Title: scinlb (Macrophage-capping protein), Danio rerio [A5PMZ3]

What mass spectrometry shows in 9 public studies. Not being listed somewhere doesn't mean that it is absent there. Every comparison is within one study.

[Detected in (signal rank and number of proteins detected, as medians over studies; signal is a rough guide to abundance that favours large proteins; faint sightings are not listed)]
• sperm; #49 of 4700 (1 study)
• eye; #200 of 2700 (1 study)
• atrium; #810 of 5300 (1 study)
• ventricle; #900 of 5000 (1 study)
• PAC2 cells; #1100 of 6400 (1 study)
• larval trunk; #1200 of 5700 (1 study)
• liver; #1300 of 5200 (1 study)
• gastrointestinal tract; #910 of 1700 (1 study)

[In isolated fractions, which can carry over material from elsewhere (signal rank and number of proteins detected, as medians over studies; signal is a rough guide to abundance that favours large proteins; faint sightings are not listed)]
• lens, cortex; #170 of 1600 (1 study)
• lens, nucleus; #220 of 1500 (1 study)

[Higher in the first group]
• zebrafish PAC2 embryonic cell line cultured cells; day 14 (stationary phase) vs day 8 (exponential phase): 1.7x (n=4)
• zebrafish PAC2 embryonic cell line cultured cells; day 28 (late stationary phase) vs day 4 (early exponential phase): 4x (n=3)
• zebrafish PAC2 embryonic cell line cultured cells; day 18 (early stationary phase) vs day 7 (mid-exponential phase): 2.8x (n=3)

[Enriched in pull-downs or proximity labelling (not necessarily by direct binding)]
• BONCAT (DBCO-agarose click) pull-downs from whole zebrafish larvae; AHA-labeled (4 mM, 48 h) vs unlabeled control: 5.1x (n=3)